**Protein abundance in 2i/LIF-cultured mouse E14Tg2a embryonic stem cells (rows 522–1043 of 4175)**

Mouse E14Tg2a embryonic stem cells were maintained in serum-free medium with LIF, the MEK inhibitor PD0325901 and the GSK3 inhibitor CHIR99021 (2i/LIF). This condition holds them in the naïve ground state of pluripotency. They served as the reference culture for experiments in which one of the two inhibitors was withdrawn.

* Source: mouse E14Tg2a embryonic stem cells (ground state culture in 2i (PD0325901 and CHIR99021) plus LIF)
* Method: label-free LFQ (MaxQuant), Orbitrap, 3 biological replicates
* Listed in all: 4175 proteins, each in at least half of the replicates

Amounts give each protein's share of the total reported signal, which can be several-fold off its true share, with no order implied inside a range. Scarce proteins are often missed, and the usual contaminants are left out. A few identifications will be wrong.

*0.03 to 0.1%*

| Gene | Protein |
| --- | --- |
| Actl6a | Actin-like protein 6A |
| Adsl | Adenylosuccinate lyase |
| Adss2 | Adenylosuccinate synthetase isozyme 2 |
| Ak2 | Adenylate kinase 2, mitochondrial |
| Alyref/Alyref2 | THO complex subunit 4 |
| Anln | Anillin |
| Anp32b | Acidic leucine-rich nuclear phosphoprotein 32 family member B |
| Ap2a1 | AP-2 complex subunit alpha-1 |
| Aprt | Adenine phosphoribosyltransferase |
| Atp6v1b2 | V-type proton ATPase subunit B, brain isoform |
| Atxn10 | Ataxin-10 |
| Blmh | Bleomycin hydrolase |
| Bub3 | Mitotic checkpoint protein BUB3 |
| C1qbp | Complement component 1 Q subcomponent-binding protein, mitochondrial |
| Capzb | F-actin-capping protein subunit beta |
| Cars1 | Cysteine--tRNA ligase, cytoplasmic |
| Cat | Catalase |
| Cdc42 | Cell division control protein 42 homolog |
| Cdc5l | Cell division cycle 5-like protein |
| Cluh | Clustered mitochondria protein homolog |
| Cnn3 | Calponin-3 |
| Cnot1 | CCR4-NOT transcription complex subunit 1 |
| Copb2 | Coatomer subunit beta' |
| Cox4i1 | Cytochrome c oxidase subunit 4 isoform 1, mitochondrial |
| Ddx20 | Probable ATP-dependent RNA helicase DDX20 |
| Ddx39a | ATP-dependent RNA helicase DDX39A |
| Dpy30 | Protein dpy-30 homolog |
| Dstn | Destrin |
| Eif2a | Eukaryotic translation initiation factor 2A |
| Eif4g2 | Eukaryotic translation initiation factor 4 gamma 2 |
| Eif5 | Eukaryotic translation initiation factor 5 |
| Eif5b | Eukaryotic translation initiation factor 5B |
| Etfa | Electron transfer flavoprotein subunit alpha, mitochondrial |
| Farsb | Phenylalanine--tRNA ligase beta subunit |
| Fubp1 | Far upstream element-binding protein 1 |
| Fubp3 | Far upstream element (FUSE) binding protein 3 |
| Fus | RNA-binding protein FUS |
| Gemin5 | Gem-associated protein 5 |
| Glg1 | Golgi apparatus protein 1 |
| Glo1 | Lactoylglutathione lyase |
| Gpx4 | Phospholipid hydroperoxide glutathione peroxidase GPX4 |
| Gss | Glutathione synthetase |
| Hells | Lymphocyte-specific helicase |
| Hint1 | Adenosine 5'-monophosphoramidase HINT1 |
| Hmgcs1 | Hydroxymethylglutaryl-CoA synthase, cytoplasmic |
| Idh2 | Isocitrate dehydrogenase [NADP], mitochondrial |
| Idh3a | Isocitrate dehydrogenase [NAD] subunit alpha, mitochondrial |
| Inca1 | Protein INCA1 |
| Isyna1 | Inositol-3-phosphate synthase 1 |
| Kif5b | Kinesin-1 heavy chain |
| Macroh2a1 | Core histone macro-H2A.1 |
| Mtap | S-methyl-5'-thioadenosine phosphorylase |
| Mtch2 | Mitochondrial carrier homolog 2 |
| Mtco2 | Cytochrome c oxidase subunit 2 |
| Mthfd1l | Monofunctional C1-tetrahydrofolate synthase, mitochondrial |
| Mtrex | Exosome RNA helicase MTR4 |
| Myef2 | Myelin expression factor 2 |
| Naa15 | N-alpha-acetyltransferase 15, NatA auxiliary subunit |
| Nap1l4 | Nucleosome assembly protein 1-like 4 |
| Ndufs1 | NADH-ubiquinone oxidoreductase 75 kDa subunit, mitochondrial |
| Nln | Neurolysin, mitochondrial |
| Nme1 | Nucleoside diphosphate kinase A |
| Numa1 | Nuclear mitotic apparatus protein 1 |
| Nup205 | MKIAA0225 protein |
| Ola1 | Obg-like ATPase 1 |
| Pelp1 | Proline-, glutamic acid- and leucine-rich protein 1 |
| Phgdh | D-3-phosphoglycerate dehydrogenase |
| Plaa | Phospholipase A-2-activating protein |
| Ppid | Peptidyl-prolyl cis-trans isomerase D |
| Prmt5 | Protein arginine N-methyltransferase 5 |
| Psma3 | Proteasome subunit alpha type-3 |
| Psmb1 | Proteasome subunit beta type-1 |
| Psmb2 | Proteasome subunit beta type-2 |
| Psmb7 | Proteasome subunit beta type-7 |
| Rps21 | Small ribosomal subunit protein eS21 |
| Rrm1 | Ribonucleoside-diphosphate reductase large subunit |
| Safb | Scaffold attachment factor B1 |
| Septin7 | Septin-7 |
| Setdb1 | Histone-lysine N-methyltransferase SETDB1 |
| Slc3a2 | Amino acid transporter heavy chain SLC3A2 |
| Smc2 | Structural maintenance of chromosomes protein 2 |
| Smc3 | Structural maintenance of chromosomes protein 3 |
| Snrpb/Snrpn | Small nuclear ribonucleoprotein-associated protein B |
| Snu13 | NHP2-like protein 1 |
| Srrt | Serrate RNA effector molecule homolog |
| Sumo2 | Small ubiquitin-related modifier 2 |
| Tcea1 | Transcription elongation factor A protein 1 |
| Tcof1 | Treacle protein |
| Thrap3 | Thyroid hormone receptor-associated protein 3 |
| Tpp2 | Tripeptidyl-peptidase 2 |
| U2af1 | Splicing factor U2AF 35 kDa subunit |
| U2af2 | Splicing factor U2AF 65 kDa subunit |
| Ubr4 | E3 ubiquitin-protein ligase UBR4 |
| Uggt1 | UDP-glucose:glycoprotein glucosyltransferase 1 |
| Uqcrc1 | Cytochrome b-c1 complex subunit 1, mitochondrial |
| Usp10 | Ubiquitin carboxyl-terminal hydrolase 10 |
| Vdac3 | Non-selective voltage-gated ion channel VDAC3 |
| Xpnpep1 | Xaa-Pro aminopeptidase 1 |
| Ybx1 | Y-box-binding protein 1 |
| Ywhab | 14-3-3 protein beta/alpha |
| Ywhah | 14-3-3 protein eta |

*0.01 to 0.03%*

| Symbol | Protein name |
| --- | --- |
| Acaca | Acetyl-CoA carboxylase 1 |
| Acadm | Medium-chain specific acyl-CoA dehydrogenase, mitochondrial |
| Acat2 | Acetyl-CoA acetyltransferase, cytosolic |
| Acin1 | Apoptotic chromatin condensation inducer in the nucleus |
| Acot9/Acot10 | Acyl-coenzyme A thioesterase 9, mitochondrial |
| Acp6 | Lysophosphatidic acid phosphatase type 6 |
| Actr2 | Actin-related protein 2 |
| Actr3 | Actin-related protein 3 |
| Ahnak | AHNAK nucleoprotein |
| Aifm1 | Apoptosis-inducing factor 1, mitochondrial |
| Aimp1 | Aminoacyl tRNA synthase complex-interacting multifunctional protein 1 |
| Aimp2 | Aminoacyl tRNA synthase complex-interacting multifunctional protein 2 |
| Ak4 | Adenylate kinase 4, mitochondrial |
| Akap1 | A-kinase anchor protein 1, mitochondrial |
| Akr1a1 | Aldo-keto reductase family 1 member A1 |
| Aldh16a1 | Aldehyde dehydrogenase family 16 member A1 |
| Aldh18a1 | Delta-1-pyrroline-5-carboxylate synthase |
| Aldh9a1 | 4-trimethylaminobutyraldehyde dehydrogenase |
| Amt | Aminomethyltransferase, mitochondrial |
| Anp32e | Acidic leucine-rich nuclear phosphoprotein 32 family member E |
| Anxa11 | Annexin A11 |
| Anxa7 | Annexin A7 |
| Ap1b1 | AP-1 complex subunit beta-1 |
| Ap1g1 | AP-1 complex subunit gamma-1 |
| Ap2a2 | AP-2 complex subunit alpha-2 |
| Ap2m1 | AP-2 complex subunit mu |
| Api5 | Apoptosis inhibitor 5 |
| Arcn1 | Coatomer subunit delta |
| Arl8b | ADP-ribosylation factor-like protein 8B |
| Arpc1b | Actin-related protein 2/3 complex subunit 1B |
| Arpc2 | Actin-related protein 2/3 complex subunit 2 |
| Atad3a | ATPase family AAA domain-containing protein 3A |
| Atp13a1 | Endoplasmic reticulum transmembrane helix translocase |
| Atp6v1e1 | V-type proton ATPase subunit E 1 |
| Bag6 | Large proline-rich protein BAG6 |
| Bax | Apoptosis regulator BAX |
| Baz1b | Tyrosine-protein kinase BAZ1B |
| Baz2a | Bromodomain adjacent to zinc finger domain protein 2A |
| Bcap31 | B-cell receptor-associated protein 31 |
| Bclaf1 | Bcl-2-associated transcription factor 1 |
| Birc6 | Dual E2 ubiquitin-conjugating enzyme/E3 ubiquitin-protein ligase BIRC6 |
| Bms1 | BMS1 homolog, ribosome assembly protein (Yeast) |
| Bop1 | Ribosome biogenesis protein BOP1 |
| Bpnt1 | 3'(2'),5'-bisphosphate nucleotidase 1 |
| Brix1 | Ribosome biogenesis protein BRX1 homolog |
| Bsg | Basigin |
| Bzw2 | eIF5-mimic protein 1 |
| Capza2 | F-actin-capping protein subunit alpha-2 |
| Casp3 | Caspase-3 |
| Cbr3 | Carbonyl reductase [NADPH] 3 |
| Cbx5 | Chromobox protein homolog 5 |
| Ccdc50 | Coiled-coil domain-containing protein 50 |
| Ccnb1 | G2/mitotic-specific cyclin-B1 |
| Cd9 | CD9 antigen |
| Cdc37 | Hsp90 co-chaperone Cdc37 |
| Cdk2 | Cyclin-dependent kinase 2 |
| Cdv3 | Protein CDV3 |
| Celf1 | CUGBP Elav-like family member 1 |
| Cfdp1 | Craniofacial development protein 1 |
| Chchd3 | MICOS complex subunit Mic19 |
| Cherp | Calcium homeostasis endoplasmic reticulum protein |
| Cip2a | Protein CIP2A |
| Ckap4 | Cytoskeleton-associated protein 4 |
| Ckap5 | Cytoskeleton-associated protein 5 |
| Clic4 | Chloride intracellular channel protein 4 |
| Clta | Clathrin light chain A |
| Colgalt1 | Procollagen galactosyltransferase 1 |
| Copg1 | Coatomer subunit gamma-1 |
| Cops2 | COP9 signalosome complex subunit 2 |
| Cops3 | COP9 signalosome complex subunit 3 |
| Cops4 | COP9 signalosome complex subunit 4 |
| Cops6 | COP9 signalosome complex subunit 6 |
| Coro1c | Coronin-1C |
| Cpsf6 | Cleavage and polyadenylation specificity factor subunit 6 |
| Crnkl1 | Crooked neck-like protein 1 |
| Csnk2b | Casein kinase II subunit beta |
| Ctbp2 | C-terminal-binding protein 2 |
| Ctnnd1 | Catenin delta-1 |
| Ctsd | Cathepsin D |
| Cttn | Src substrate cortactin |
| Cul1 | Cullin-1 |
| Cul2 | Cullin-2 |
| Cyb5b | Cytochrome b5 type B |
| Cyb5r3 | NADH-cytochrome b5 reductase 3 |
| Cyc1 | Cytochrome c1, heme protein, mitochondrial |
| Cycs | Cytochrome c, somatic |
| Cyfip1 | Cytoplasmic FMR1-interacting protein 1 |
| Dbi | Acyl-CoA-binding protein |
| Dcakd | Dephospho-CoA kinase domain-containing protein |
| Dcps | m7GpppX diphosphatase |
| Dctpp1 | dCTP pyrophosphatase 1 |
| Ddost | Dolichyl-diphosphooligosaccharide--protein glycosyltransferase 48 kDa subunit |
| Ddt | D-dopachrome decarboxylase |
| Ddx18 | ATP-dependent RNA helicase DDX18 |
| Ddx19a | ATP-dependent RNA helicase DDX19A |
| Ddx23 | Probable ATP-dependent RNA helicase DDX23 |
| Ddx27 | Probable ATP-dependent RNA helicase DDX27 |
| Ddx42 | ATP-dependent RNA helicase DDX42 |
| Ddx46 | Probable ATP-dependent RNA helicase DDX46 |
| Ddx6 | Probable ATP-dependent RNA helicase DDX6 |
| Dek | Protein DEK |
| Diaph1 | Protein diaphanous homolog 1 |
| Dis3 | Exosome complex exonuclease RRP44 |
| Dlat | Dihydrolipoyllysine-residue acetyltransferase component of pyruvate dehydrogenase complex, mitochondrial |
| Dld | Dihydrolipoyl dehydrogenase, mitochondrial |
| Dnajc8 | DnaJ homolog subfamily C member 8 |
| Dnmt1 | DNA (cytosine-5)-methyltransferase 1 |
| Dnpep | Aspartyl aminopeptidase |
| Dppa5a | Developmental pluripotency-associated protein 5A |
| Drg1 | Developmentally-regulated GTP-binding protein 1 |
| Dtymk | Thymidylate kinase |
| Dut | Deoxyuridine 5'-triphosphate nucleotidohydrolase |
| Dync1li1 | Cytoplasmic dynein 1 light intermediate chain 1 |
| Dynll2 | Dynein light chain 2, cytoplasmic |
| Ebna1bp2 | Probable rRNA-processing protein EBP2 |
| Echs1 | Enoyl-CoA hydratase, mitochondrial |
| Edc4 | Enhancer of mRNA-decapping protein 4 |
| Edf1 | Endothelial differentiation-related factor 1 |
| Eed | Polycomb protein EED |
| Eef1e1 | Eukaryotic translation elongation factor 1 epsilon-1 |
| Eif1/Eif1b | Eukaryotic translation initiation factor 1 |
| Eif1a | Eukaryotic translation initiation factor 1A |
| Eif2b3 | Translation initiation factor eIF2B subunit gamma |
| Eif2b5 | Translation initiation factor eIF2B subunit epsilon |
| Eif3g | Eukaryotic translation initiation factor 3 subunit G |
| Eif3j2/Eif3j1 | Eukaryotic translation initiation factor 3 subunit J-B |
| Eif3k | Eukaryotic translation initiation factor 3 subunit K |
| Eif4e | Eukaryotic translation initiation factor 4E |
| Eif4h | Eukaryotic translation initiation factor 4H |
| Elac2 | Zinc phosphodiesterase ELAC protein 2 |
| Elob | Elongin-B |
| Elp1 | Elongator complex protein 1 |
| Enah | Protein enabled homolog |
| Epb41l2 | Band 4.1-like protein 2 |
| Eral1 | GTPase Era, mitochondrial |
| Erh | Enhancer of rudimentary homolog |
| Etfb | Electron transfer flavoprotein subunit beta |
| Ewsr1 | RNA-binding protein EWS |
| Fabp3 | Fatty acid-binding protein, heart |
| Fau | Ubiquitin-like FUBI-ribosomal protein eS30 fusion protein |
| Fen1 | Flap endonuclease 1 |
| Fkbp5 | Peptidyl-prolyl cis-trans isomerase FKBP5 |
| Ftl1 | Ferritin light chain 1 |
| Ftsj3 | pre-rRNA 2'-O-ribose RNA methyltransferase FTSJ3 |
| Fxr2 | RNA-binding protein FXR2 |
| G6pdx | Glucose-6-phosphate 1-dehydrogenase X |
| Galk1 | Galactokinase |
| Gar1 | H/ACA ribonucleoprotein complex subunit 1 |
| Gfm1 | Elongation factor G, mitochondrial |
| Gldc | Glycine dehydrogenase (decarboxylating), mitochondrial |
| Glod4 | Glyoxalase domain-containing protein 4 |
| Gm6871 |  |
| Gnai2 | Guanine nucleotide-binding protein G(i) subunit alpha-2 |
| Gnb1 | Guanine nucleotide-binding protein G(I)/G(S)/G(T) subunit beta-1 |
| Gnl3 | Guanine nucleotide-binding protein-like 3 |
| Gpd2 | Glycerol-3-phosphate dehydrogenase, mitochondrial |
| Gpx1 | Glutathione peroxidase 1 |
| Grb2 | Growth factor receptor-bound protein 2 |
| Grpel1 | GrpE protein homolog 1, mitochondrial |
| Grwd1 | Glutamate-rich WD repeat-containing protein 1 |
| Gstm1 | Glutathione S-transferase Mu 1 |
| H1-4 | Histone H1.4 |
| Hadh | Hydroxyacyl-coenzyme A dehydrogenase, mitochondrial |
| Hadha | Trifunctional enzyme subunit alpha, mitochondrial |
| Hars1 | Histidine--tRNA ligase, cytoplasmic |
| Hat1 | Histone acetyltransferase type B catalytic subunit |
| Hdlbp | Vigilin |
| Hk1 | Hexokinase-1 |
| Hnrnpul2 | Heterogeneous nuclear ribonucleoprotein U-like protein 2 |
| Hsd17b10 | 3-hydroxyacyl-CoA dehydrogenase type-2 |
| Hspa14 | Heat shock 70 kDa protein 14 |
| Hspbap1 | HSPB1-associated protein 1 |
| Ide | Insulin-degrading enzyme |
| Idh3b | Isocitrate dehydrogenase [NAD] subunit, mitochondrial |
| Idh3g | Isocitrate dehydrogenase [NAD] subunit gamma 1, mitochondrial |
| Ifitm3 | Interferon-induced transmembrane protein 3 |
| Ilf2 | Interleukin enhancer-binding factor 2 |
| Impa1 | Inositol monophosphatase 1 |
| Impact | Protein IMPACT |
| Ints7 | Integrator complex subunit 7 |
| Ipo4 | Importin-4 |
| Ipo9 | Importin-9 |
| Itgb1 | Integrin beta-1 |
| Itpa | Inosine triphosphate pyrophosphatase |
| Kat7 | Histone acetyltransferase KAT7 |
| Kdm3a | Lysine-specific demethylase 3A |
| Kifc1 | Kinesin-like protein KIFC1 |
| Kpna4 | Importin subunit alpha-3 |
| Ktn1 |  |
| Lamc1 | Laminin subunit gamma-1 |
| Larp1 | La-related protein 1 |
| Lbr | Delta(14)-sterol reductase LBR |
| Lmnb2 | Lamin-B2 |
| Lonp1 | Lon protease homolog, mitochondrial |
| Lrpap1 | Alpha-2-macroglobulin receptor-associated protein |
| Lrrc47 | Leucine-rich repeat-containing protein 47 |
| Lta4h | Leukotriene A-4 hydrolase |
| Luc7l2 | Putative RNA-binding protein Luc7-like 2 |
| Luc7l3 | Luc7-like protein 3 |
| Lyar | Cell growth-regulating nucleolar protein |
| Mad2l1 | Mitotic spindle assembly checkpoint protein MAD2A |
| Magoh/Magohb | Protein mago nashi homolog |
| Mapre1 | Microtubule-associated protein RP/EB family member 1 |
| Mat2b | Methionine adenosyltransferase 2 subunit beta |
| Morc3 | MORC family CW-type zinc finger protein 3 |
| Mrto4 | mRNA turnover protein 4 homolog |
| Msn | Moesin |
| Mta2 | Metastasis-associated protein MTA2 |
| Mvp | Major vault protein |
| Myl6 | Myosin light polypeptide 6 |
| Myof | Myoferlin |
| Naa25 | N-alpha-acetyltransferase 25, NatB auxiliary subunit |
| Naa50 | N-alpha-acetyltransferase 50 |
| Nampt | Nicotinamide phosphoribosyltransferase |
| Napa | Alpha-soluble NSF attachment protein |
| Ncapg | Non-SMC condensin I complex, subunit G |
| Ndufa4 | Cytochrome c oxidase subunit NDUFA4 |
| Nfatc2ip | NFATC2-interacting protein |
| Nip7 | 60S ribosome subunit biogenesis protein NIP7 homolog |
| Nipsnap1 | Protein NipSnap homolog 1 |
| Nob1 | RNA-binding protein NOB1 |
| Nolc1 | Nucleolar and coiled-body phosphoprotein 1 |
| Npm3 | Nucleoplasmin-3 |
| Nqo1 | NAD(P)H dehydrogenase [quinone] 1 |
| Nudt21 | Cleavage and polyadenylation specificity factor subunit 5 |
| Nup107 | Nuclear pore complex protein Nup107 |
| Nup133 | Nuclear pore complex protein Nup133 |
| Nup155 | Nuclear pore complex protein Nup155 |
| Nup160 | Nuclear pore complex protein Nup160 |
| Nup214 | Nuclear pore complex protein Nup214 |
| Nup50 | Nuclear pore complex protein Nup50 |
| Nup62 | Nuclear pore glycoprotein p62 |
| Nup98 |  |
| Nutf2 | Nuclear transport factor 2 |
| Oat | Ornithine aminotransferase, mitochondrial |
| Ogt | UDP-N-acetylglucosamine--peptide N-acetylglucosaminyltransferase 110 kDa subunit |
| Otub1 | Ubiquitin thioesterase OTUB1 |
| Pabpc4 | Polyadenylate-binding protein |
| Pabpn1 | Polyadenylate-binding protein 2 |
| Pafah1b1 | Platelet-activating factor acetylhydrolase IB subunit beta |
| Pak2 | Serine/threonine-protein kinase PAK 2 |
| Pcm1 | Pericentriolar material 1 protein |
| Pdcd6ip | Programmed cell death 6-interacting protein |
| Pdha1 | Pyruvate dehydrogenase E1 component subunit alpha, somatic form, mitochondrial |
| Pdhb | Pyruvate dehydrogenase E1 component subunit beta, mitochondrial |
| Pdlim1 | PDZ and LIM domain protein 1 |
| Pds5a | Sister chromatid cohesion protein PDS5 homolog A |
| Pfdn2 | Prefoldin subunit 2 |
| Pfkl | ATP-dependent 6-phosphofructokinase, liver type |
| Pfkp | ATP-dependent 6-phosphofructokinase, platelet type |
| Pgls | 6-phosphogluconolactonase |
| Pitrm1 | Presequence protease, mitochondrial |
| Plin3 | Perilipin-3 |
| Plrg1 | Pleiotropic regulator 1 |
| Pml | Protein PML |
| Pnp | Purine nucleoside phosphorylase |
| Pold1 | DNA polymerase delta catalytic subunit |
| Polr1a | DNA-directed RNA polymerase I subunit RPA1 |
| Polr2a | DNA-directed RNA polymerase II subunit RPB1 |
| Polr2b | DNA-directed RNA polymerase II subunit RPB2 |
| Polr2e | DNA-directed RNA polymerases I, II, and III subunit RPABC1 |
| Ppat | Amidophosphoribosyltransferase |
| Ppm1g | Protein phosphatase 1G |
| Ppp1r12a | Protein phosphatase 1 regulatory subunit 12A |
| Ppp1r7 | Protein phosphatase 1 regulatory subunit 7 |
| Ppp2r2a | Serine/threonine-protein phosphatase 2A 55 kDa regulatory subunit B alpha isoform |
| Ppp6r3 | Serine/threonine-protein phosphatase 6 regulatory subunit 3 |
| Prkcsh | Glucosidase 2 subunit beta |
| Prpf4 | U4/U6 small nuclear ribonucleoprotein Prp4 |
| Prpf40a | Pre-mRNA-processing factor 40 homolog A |
| Prpf6 | Pre-mRNA-processing factor 6 |
| Prpsap2 | Phosphoribosyl pyrophosphate synthase-associated protein 2 |
| Prrc2c | Protein PRRC2C |
| Psmb3 | Proteasome subunit beta type-3 |
| Psmb4 | Proteasome subunit beta type-4 |
| Psmb6 | Proteasome subunit beta type-6 |
| Psmd14 | 26S proteasome non-ATPase regulatory subunit 14 |
| Psmd4 | 26S proteasome non-ATPase regulatory subunit 4 |
| Psmd8 | 26S proteasome non-ATPase regulatory subunit 8 |
| Psme1 | Proteasome activator complex subunit 1 |
| Psme3 | Proteasome activator complex subunit 3 |
| Psme4 | Proteasome activator complex subunit 4 |
| Ptms | Parathymosin |
| Puf60 | Poly(U)-binding-splicing factor PUF60 |
| Pum3 | Pumilio homolog 3 |
| Pycr2 | Pyrroline-5-carboxylate reductase 2 |
| Qdpr | Dihydropteridine reductase |
| Rab11b/Rab11a | Ras-related protein Rab-11B |
| Rab14 | Ras-related protein Rab-14 |
| Rab5c | Ras-related protein Rab-5C |
| Rab6a/Rab6b | Ras-related protein Rab-6A |
| Rac1/Rac2 | Ras-related C3 botulinum toxin substrate 1 |
| Rad23b | UV excision repair protein RAD23 homolog B |
| Raly | RNA-binding protein Raly |
| Rbbp7 | Histone-binding protein RBBP7 |
| Rbm25 | RNA-binding protein 25 |
| Rbm28 | RNA-binding protein 28 |
| Rbm3 | RNA-binding protein 3 |
| Rbm39 | RNA-binding protein 39 |
| Rbm8a | RNA-binding protein 8A |
| Rbmxl2 |  |
| Rcc1 | Regulator of chromosome condensation |
| Rdx | Radixin |
| Rfc5 | Replication factor C subunit 5 |
| Rnh1 | Ribonuclease inhibitor |
| Rpa1 | Replication protein A 70 kDa DNA-binding subunit |
| Rps27 | Small ribosomal subunit protein eS27 |
| Rps6ka1 | Ribosomal protein S6 kinase alpha-1 |
| Rrbp1 | Ribosome-binding protein 1 |
| Rrm2 | Ribonucleoside-diphosphate reductase subunit M2 |
| Rrp12 | RRP12-like protein |
| Rrp9 | U3 small nucleolar RNA-interacting protein 2 |
| RTRAF | RNA transcription, translation and transport factor protein |
| Rttn | Rotatin |
| Sall4 | Sal-like protein 4 |
| Samm50 | Sorting and assembly machinery component 50 homolog |
| Sarnp | SAP domain-containing ribonucleoprotein |
| Sars1 | Serine--tRNA ligase, cytoplasmic |
| Sart3 | Spliceosome associated factor 3, U4/U6 recycling protein |
| Scpep1 | Retinoid-inducible serine carboxypeptidase |
| Sdhb | Succinate dehydrogenase [ubiquinone] iron-sulfur subunit, mitochondrial |
| Sec13 | Protein SEC13 homolog |
| Sec31a | Protein transport protein Sec31A |
| Sec61a1 | Protein transport protein Sec61 subunit alpha isoform 1 |
| Sec61b | Protein transport protein Sec61 subunit beta |
| Seh1l | Nucleoporin SEH1 |
| Septin11 | Septin-11 |
| Septin2 | Septin-2 |
| Septin9 | Septin-9 |
| Serpinh1 | Serpin H1 |
| Sf1 | Splicing factor 1 |
| Sf3a3 | Splicing factor 3A subunit 3 |
| Sin3a | Paired amphipathic helix protein Sin3a |
| Skp1 | S-phase kinase-associated protein 1 |
| Slc25a1 | Tricarboxylate transport protein, mitochondrial |
| Smarca4 | SWI/SNF-related matrix-associated actin-dependent regulator of chromatin subfamily A member 4 |
| Smarcad1 | SWI/SNF-related matrix-associated actin-dependent regulator of chromatin subfamily A containing DEAD/H box 1 |
| Smc1a | Structural maintenance of chromosomes protein 1A |
| Smc4 | Structural maintenance of chromosomes protein 4 |
| Smpd4 | Sphingomyelin phosphodiesterase 4 |
| Smu1 | WD40 repeat-containing protein SMU1 |
| Smyd5 | Protein-lysine N-trimethyltransferase SMYD5 |
| Snrnp40 | U5 small nuclear ribonucleoprotein 40 kDa protein |
| Snrpa | U1 small nuclear ribonucleoprotein A |
| Snrpa1 | U2 small nuclear ribonucleoprotein A' |
| Snrpe | Small nuclear ribonucleoprotein E |
| Snx2 | Sorting nexin-2 |
| Snx5 | Sorting nexin-5 |
| Sod2 | Superoxide dismutase [Mn], mitochondrial |
| Son | Protein SON |
| Spag7 | Sperm-associated antigen 7 |
| Spr | Sepiapterin reductase |
| Srp72 | Signal recognition particle subunit SRP72 |
| Srpk1 | SRSF protein kinase 1 |
| Srsf3 | Serine/arginine-rich splicing factor 3 |
| Stmn1 | Stathmin |
| Stoml2 | Stomatin-like protein 2, mitochondrial |
| Stt3a | Dolichyl-diphosphooligosaccharide--protein glycosyltransferase subunit STT3A |
| Sub1 | Activated RNA polymerase II transcriptional coactivator p15 |
| Suclg1 | Succinate--CoA ligase [ADP/GDP-forming] subunit alpha, mitochondrial |
| Suclg2 | Succinate--CoA ligase [GDP-forming] subunit beta, mitochondrial |
| Supt5h | Transcription elongation factor SPT5 |
| Suz12 | Polycomb protein Suz12 |
| Taf15 | TAF15 RNA polymerase II, TATA box binding protein (TBP)-associated factor |
| Tasor | Protein TASOR |
| Tbl3 | Transducin beta-like protein 3 |
| Tbrg4 | FAST kinase domain-containing protein 4 |
| Tcerg1 | Transcription elongation regulator 1 |
| Tex10 | Testis-expressed protein 10 |
| Thop1 | Thimet oligopeptidase |
| Thumpd1 | THUMP domain-containing protein 1 |
| Tjp2 | Tight junction protein 2 |
| Tmpo | Lamina-associated polypeptide 2, isoforms alpha/zeta |
| Tnpo3 | Transportin-3 |
| Tomm34 | Mitochondrial import receptor subunit TOM34 |
| Tomm40 | Mitochondrial import receptor subunit TOM40 homolog |
| Tomm70 | Mitochondrial import receptor subunit TOM70 |
| Top1 | DNA topoisomerase 1 |
| Tpd52 | Tumor protein D52 |
| Tra2b | Transformer-2 protein homolog beta |
| Trim25 | E3 ubiquitin/ISG15 ligase TRIM25 |
| Trnt1 | CCA tRNA nucleotidyltransferase 1, mitochondrial |
| Tsn | Translin |
| Tsr1 | Pre-rRNA-processing protein TSR1 homolog |
| Ttll12 | Tubulin--tyrosine ligase-like protein 12 |
| Tuba1a | Tubulin alpha-1A chain |
| Tuba3a | Tubulin alpha-3 chain |
| Twf2 | Twinfilin-2 |
| Txndc5 | Thioredoxin domain-containing protein 5 |
| Txnl1 | Thioredoxin-like protein 1 |
| U2surp | U2 snRNP-associated SURP motif-containing protein |
| Uba3 | NEDD8-activating enzyme E1 catalytic subunit |
| Uba6 | Ubiquitin-like modifier-activating enzyme 6 |
| Ubap2 | Ubiquitin-associated protein 2 |
| Ubap2l | Ubiquitin-associated protein 2-like |
| Ube2c | Ubiquitin-conjugating enzyme E2 C |
| Ube2i | SUMO-conjugating enzyme UBC9 |
| Ube2v2 | Ubiquitin-conjugating enzyme E2 variant 2 |
| Ube2z | Ubiquitin-conjugating enzyme E2 Z |
| Ube4b | Ubiquitin conjugation factor E4 B |
| Ubxn1 | UBX domain-containing protein 1 |
| Uchl3/Uchl4 | Ubiquitin carboxyl-terminal hydrolase isozyme L3 |
| Uqcrfs1 | Cytochrome b-c1 complex subunit Rieske, mitochondrial |
| Uso1 | General vesicular transport factor p115 |
| Usp14 | Ubiquitin carboxyl-terminal hydrolase 14 |
| Usp39 | Ubiquitin carboxyl-terminal hydrolase 39 |
| Utp20 | Small subunit processome component 20 homolog |
| Vapa | Vesicle-associated membrane protein-associated protein A |
| Vps35 | Vacuolar protein sorting-associated protein 35 |
| Wars1 | Tryptophan--tRNA ligase, cytoplasmic |
| Wdr1 | WD repeat-containing protein 1 |
| Wdr18 | WD repeat-containing protein 18 |
| Wdr3 | WD repeat-containing protein 3 |
| Wdr36 | WD repeat domain 36 |
| Wdr43 | WD repeat-containing protein 43 |
| Wdr77 | Methylosome protein WDR77 |
| Wdtc1 | WD and tetratricopeptide repeats protein 1 |
| Xpo5 | Exportin-5 |
| Xrcc5 | X-ray repair cross-complementing protein 5 |
| Ythdf3 | YTH domain-containing family protein 3 |
| Znf638 | Zinc finger protein 638 |